**Plasma metabolites in human bacteremia without sepsis compared with healthy ambulatory controls**

Plasma from adults with bacteremia without sepsis was compared with plasma from healthy ambulatory adults. Bacteremia means bacteria are present in the bloodstream. Polar metabolites were measured by untargeted hydrophilic-interaction liquid chromatography–mass spectrometry.

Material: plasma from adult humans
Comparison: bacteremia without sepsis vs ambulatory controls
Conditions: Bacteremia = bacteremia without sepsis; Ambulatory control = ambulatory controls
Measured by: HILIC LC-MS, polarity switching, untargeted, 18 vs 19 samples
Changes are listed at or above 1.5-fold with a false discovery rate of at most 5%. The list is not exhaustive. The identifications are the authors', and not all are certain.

Of 151 compounds compared, 15 were higher and 14 lower in “Bacteremia” than in “Ambulatory control”.

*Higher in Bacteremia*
Cystathionine: 4.1-fold, 17/18 agree, q=0.0004; Glycocholic acid: 3.7-fold, 17/18 agree, q=0.0002; 3-(2-Hydroxyphenyl)propanoic acid: 3.7-fold, 17/18 agree, q=0.0002; Pentose: 2.7-fold, 16/18 agree, q=0.0004; Formiminoglutamic acid: 2.4-fold, 13/18 agree, q=0.001; Riboflavin: 2.3-fold, 16/18 agree, q=0.01; 2-Hydroxy-4-(methylthio)butanoic acid: 2.1-fold, 16/18 agree, q=0.004; Indole-3-acetamide: 2.1-fold, 16/18 agree, q=0.0004; 4-Acetamidobutanoic acid: 2-fold, 16/18 agree, q=0.005; N-Acetylputrescine: 1.9-fold, 16/18 agree, q=0.0008; 3-Aminophenol or 2-Aminophenol: 1.7-fold, 14/18 agree, q=0.03; Phenylpyruvic acid: 1.7-fold, 14/18 agree, q=0.02; Gluconic acid: 1.6-fold, 14/18 agree, q=0.03; N-Acetylneuraminic acid: 1.6-fold, 16/18 agree, q=0.0007; N-Acetylmethionine: 1.5-fold, 16/18 agree, q=0.01.

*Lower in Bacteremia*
Hydroxybenzoic acid or Salicylic acid: 5.5-fold, 16/18 agree, q=0.03; Nicotinamide: 3.7-fold, 18/18 agree, q=2e-05; Paraxanthine or Theophylline or Theobromine: 3.3-fold, 15/18 agree, q=0.03; Dihydrouracil: 2.9-fold, 17/18 agree, q=0.001; Trigonelline: 2.9-fold, 13/18 agree, q=0.02; Urocanic acid: 2.4-fold, 17/18 agree, q=0.0003; Hydroxydodecanoic acid: 2.2-fold, 14/18 agree, q=0.007; Taurine: 2.1-fold, 18/18 agree, q=3e-06; CAR 12:0: 2.1-fold, 15/18 agree, q=0.02; Citrulline: 1.9-fold, 16/18 agree, q=0.01; Alanine: 1.7-fold, 18/18 agree, q=0.0001; Uridine: 1.6-fold, 17/18 agree, q=0.001; Allantoin: 1.6-fold, 13/18 agree, q=0.03; Phosphorylcholine: 1.6-fold, 18/18 agree, q=0.005.

Cystathionine, a transsulfuration intermediate, and the bile acid conjugate glycocholic acid are among the strongest increases. Trigonelline and a caffeine metabolite are lower, which points to differences in coffee intake between patients and free-living controls rather than infection.